## Ces1h – Carboxylic ester hydrolase in Mus musculus [D3Z298]

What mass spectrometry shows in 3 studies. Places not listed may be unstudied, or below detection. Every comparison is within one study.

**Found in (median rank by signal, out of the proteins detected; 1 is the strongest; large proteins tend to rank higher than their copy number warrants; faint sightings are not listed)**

- spleen; #5100 of 8300 (1 study)

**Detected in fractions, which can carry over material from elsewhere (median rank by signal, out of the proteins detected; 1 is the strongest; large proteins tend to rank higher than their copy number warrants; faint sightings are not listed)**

- mesothelial cells, membranes; #260 of 6000 (1 study)

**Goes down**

- CGI-58 ASO vs control ASO, both on CDAHFD — liver of mice fed a choline-deficient, L-amino acid-defined, high-fat diet — 1.6-fold (n=6)